== Serum polar metabolites in newly diagnosed type 2 diabetes compared with healthy adults ==

Fasting serum from adults newly diagnosed with type 2 diabetes and not yet on medication was compared with serum from healthy adults, all from northern China. Amino acids, nucleosides and related polar compounds were quantified by targeted HILIC LC-MS/MS with isotope-labelled internal standards.

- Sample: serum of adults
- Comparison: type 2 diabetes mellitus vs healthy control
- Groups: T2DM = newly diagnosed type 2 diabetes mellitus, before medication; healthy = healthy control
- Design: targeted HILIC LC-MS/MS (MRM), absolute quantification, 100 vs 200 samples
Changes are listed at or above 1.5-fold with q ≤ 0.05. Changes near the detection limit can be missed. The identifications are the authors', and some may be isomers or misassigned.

Of 103 compounds tested, 3 were higher and 1 lower in “T2DM” than in “healthy”.

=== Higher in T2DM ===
- Cysteic acid [2-fold, 95/100 agree]
- S-Adenosylhomocysteine [1.7-fold, 92/100 agree]
- Homoarginine [1.6-fold, 96/100 agree]

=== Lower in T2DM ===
- Trigonelline [1.6-fold, 77/100 agree]

S-adenosylhomocysteine belongs to the methionine cycle, and homoarginine is made from lysine by the same enzyme that makes the creatine precursor guanidinoacetate. Trigonelline comes mostly from coffee and legumes, so diet may contribute, and patients and controls were recruited from different hospital departments and were not described as matched.